== TROL (Protein THYLAKOID RHODANESE-LIKE, chloroplastic) in Oryza sativa [Q6ETQ7] ==

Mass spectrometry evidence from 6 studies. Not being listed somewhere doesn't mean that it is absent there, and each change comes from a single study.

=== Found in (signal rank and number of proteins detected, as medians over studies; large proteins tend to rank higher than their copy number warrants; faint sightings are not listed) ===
leaf: no. 220 of 7500 (5 studies, 60 to 1600)
leaf (Oryza sativa with Magnaporthe oryzae): no. 360 of 2300 (1 study)

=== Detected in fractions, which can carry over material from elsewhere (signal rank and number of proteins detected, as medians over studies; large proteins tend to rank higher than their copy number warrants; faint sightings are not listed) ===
chloroplasts, membranes: no. 80 of 440 (1 study)

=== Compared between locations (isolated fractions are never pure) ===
Oryza sativa; seed vs leaf: 8.2x lower (n=3)